Proteome of ndt80-deleted versus wild-type SK1 budding yeast at 10 h of sporulation

Ndt80 is the meiosis-specific transcription factor that switches on the middle sporulation genes; cells lacking it arrest at pachytene of meiotic prophase I. Diploid SK1 Saccharomyces cerevisiae ndt80 deletion cells and wild-type cells were compared after 10 h in sporulation medium, using label-free SWATH mass spectrometry of whole-cell extracts.

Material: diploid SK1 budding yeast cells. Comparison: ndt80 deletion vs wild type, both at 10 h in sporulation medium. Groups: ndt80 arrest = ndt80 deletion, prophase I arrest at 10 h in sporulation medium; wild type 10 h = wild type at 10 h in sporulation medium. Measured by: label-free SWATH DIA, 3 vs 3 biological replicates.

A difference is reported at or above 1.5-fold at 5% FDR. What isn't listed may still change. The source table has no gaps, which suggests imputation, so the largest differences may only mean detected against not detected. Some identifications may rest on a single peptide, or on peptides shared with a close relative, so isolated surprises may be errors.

Of 2996 proteins tested, 14 were higher and 96 lower in “ndt80 arrest” than in “wild type 10 h”.

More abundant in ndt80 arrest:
Symbol	Protein name	Factor	Same direction in
CST9	Chromosome stability protein 9	4.4×	3/3
ZIP1	Synaptonemal complex protein ZIP1	3.9×	3/3
SPO13	Meiosis-specific protein SPO13	3.8×	3/3
RED1	Protein RED1	2.7×	3/3
UMP1	Proteasome maturation factor UMP1	2.3×	3/3
RIM4	Meiotic activator RIM4	2.3×	3/3
REC8	Meiotic recombination protein REC8	2.3×	3/3
HED1	Meiosis-specific protein HED1	2.1×	3/3
HXT6/HXT3/HXT4/…	High-affinity hexose transporter HXT6	2×	3/3
ISU1	Iron sulfur cluster assembly protein 1, mitochondrial	1.9×	3/3
HXT5	Probable glucose transporter HXT5	1.9×	3/3
SAE3	Pachytene arrest protein SAE3	1.7×	3/3
c("YOR226C		1.7×	3/3
DMC1	Meiotic recombination protein DMC1	1.6×	3/3

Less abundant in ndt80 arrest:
Gene name	Name	Factor	Same direction in
SPS4	Sporulation-specific protein 4	14×	3/3
c("YLR300W		11×	3/3
YDR461C-A	Uncharacterized protein YDR461C-A	8.7×	3/3
RRT5	Regulator of rDNA transcription protein 5	8.2×	3/3
SPS2	Sporulation-specific protein 2	7.6×	3/3
CDA2	Chitin deacetylase 2	7.2×	3/3
SGA1	Glucoamylase, intracellular sporulation-specific	6.9×	3/3
SPO19	Sporulation-specific protein 19	6.6×	3/3
SPR2	Sorulation-regulated protein 2	5.2×	3/3
DON1	Donuts protein 1	4.7×	3/3
SRC1	Inner nuclear membrane protein SRC1	4.3×	3/3
EMI2	Putative glucokinase-2	4.2×	3/3
SPS22	Sporulation-specific protein 22	4.2×	3/3
LDS2	Outer spore wall protein LDS2	4×	3/3
SPR1	Sporulation-specific glucan 1,3-beta-glucosidase	3.9×	3/3
c("YDR218C		3.8×	3/3
RRT12	Subtilase-type proteinase RRT12	3.7×	3/3
CTS2	Sporulation-specific chitinase 2	3.7×	3/3
LDS1	Outer spore wall protein LDS1	3.6×	3/3
SPR28	Sporulation-regulated protein 28	3.6×	3/3
c("YNL019C		3.5×	3/3
TGL3	Triacylglycerol lipase 3	3.3×	3/3
YGR273C	Uncharacterized protein YGR273C	3.3×	3/3
GSC2	1,3-beta-glucan synthase component GSC2	3.3×	3/3
GAS4	1,3-beta-glucanosyltransferase GAS4	3.1×	3/3
CDC10	Cell division control protein 10	3×	3/3
SWM1	Anaphase-promoting complex subunit SWM1	2.9×	3/3
SPR3	Sporulation-regulated protein 3	2.9×	3/3
CRR1	Probable glycosidase CRR1	2.8×	3/3
PNP1	Purine nucleoside phosphorylase	2.8×	3/3
c("YDL225W		2.8×	3/3
CDC3	Cell division control protein 3	2.7×	3/3
HIM1	Protein HIM1	2.6×	3/3
SNF6	Transcription regulatory protein SNF6	2.6×	3/3
PIR5	Cell wall protein PIR5	2.6×	3/3
SPC42	Spindle pole body component SPC42	2.5×	3/3
YPR027C	Uncharacterized membrane protein YPR027C	2.5×	3/3
GAT4	Protein GAT4	2.5×	3/3
GIS1	Transcriptional activator/repressor GIS1	2.4×	3/3
HYM1	Protein HYM1	2.4×	3/3
MRK1	Serine/threonine-protein kinase MRK1	2.3×	3/3
YCK2	Casein kinase I homolog 2	2.3×	3/3
IRC18	Outer spore wall protein 6	2.3×	3/3
SSO1	Protein SSO1	2.3×	3/3
GNA1	Glucosamine 6-phosphate N-acetyltransferase	2.3×	3/3
c("YER123W		2.3×	3/3
LOH1	Outer spore wall protein 4	2.3×	3/3
GAS2	1,3-beta-glucanosyltransferase GAS2	2.2×	3/3
DIF1	Damage-regulated import facilitator 1	2.2×	3/3
PCT1	Choline-phosphate cytidylyltransferase	2.2×	3/3
c("YGR032W		2.2×	3/3
LIH1	Putative lipase LIH1	2.2×	3/3
CWP1	Cell wall protein CWP1	2.2×	3/3
PES4	Protein PES4	2.1×	3/3
YPR078C	Uncharacterized protein YPR078C	2.1×	3/3
c("YKL091C		2.1×	3/3
CDC16	Anaphase-promoting complex subunit CDC16	2.1×	3/3
CDA1	Chitin deacetylase 1	2.1×	3/3
SPO73	Sporulation-specific protein 73	2×	3/3
ATG4	Cysteine protease ATG4	2×	3/3
HRR25	Casein kinase I homolog HRR25	2×	3/3
SEC12	Guanine nucleotide-exchange factor SEC12	2×	3/3
c("YDR177W		2×	3/3
PFS1	Prospore formation at selected spindle poles protein 1	2×	3/3
CCC1	Protein CCC1	2×	3/3
CNM67	Chaotic nuclear migration protein 67	2×	3/3
MRP8	Uncharacterized protein MRP8	1.9×	3/3
ADY3	Accumulates dyads protein 3	1.9×	3/3
CBC2	Nuclear cap-binding protein subunit 2	1.9×	3/3
SEC14	SEC14 cytosolic factor	1.9×	3/3
DCI1	Delta(3,5)-Delta(2,4)-dienoyl-CoA isomerase	1.9×	3/3
YKR005C	Uncharacterized protein YKR005C	1.9×	3/3
YGR266W	Uncharacterized protein YGR266W	1.8×	3/3
GFA1	Glutamine--fructose-6-phosphate aminotransferase [isomerizing]	1.8×	3/3
MSI1	Histone-binding protein MSI1	1.8×	3/3
YUH1	Ubiquitin carboxyl-terminal hydrolase YUH1	1.8×	3/3
ALE1	Lysophospholipid acyltransferase	1.8×	3/3
ATG3	Autophagy-related protein 3	1.8×	3/3
KRE6	Beta-glucan synthesis-associated protein KRE6	1.8×	3/3
UBC1	Ubiquitin-conjugating enzyme E2 1	1.8×	3/3
FET5	Iron transport multicopper oxidase FET5	1.8×	3/3
YEH1	Sterol esterase 1	1.8×	3/3
HSP26	Heat shock protein 26	1.8×	3/3
ARO10	Transaminated amino acid decarboxylase	1.7×	3/3
TGL1	Sterol esterase TGL1	1.7×	3/3
c("YBL075C		1.7×	3/3
NNT1	Protein N-terminal and lysine N-methyltransferase EFM7	1.7×	3/3
PHO13	4-nitrophenylphosphatase	1.7×	3/3
LHP1	La protein homolog	1.7×	3/3
CSR1	Phosphatidylinositol transfer protein CSR1	1.6×	3/3
GTS1	Protein GTS1	1.6×	3/3
ABF2	ARS-binding factor 2, mitochondrial	1.6×	3/3
SMI1	Cell wall assembly regulator SMI1	1.5×	3/3
SPS19	Peroxisomal 2,4-dienoyl-CoA reductase SPS19 [(3E)-enoyl-CoA-producing]	1.5×	3/3
FRA1	Putative Xaa-Pro aminopeptidase FRA1	1.5×	3/3
ECM38	Glutathione hydrolase proenzyme	1.5×	3/3

Prophase proteins of the synaptonemal complex and recombination machinery, ZIP1, RED1, HED1, REC8 and DMC1, are higher in the arrested mutant, while middle and late sporulation proteins such as SPS2, SPS4, SPR1, SPR3, LDS1 and SGA1 are lower. Because the wild type has moved on through meiosis, the comparison reflects meiotic stage as much as the gene itself; NDT80 is near the detection limit in both groups.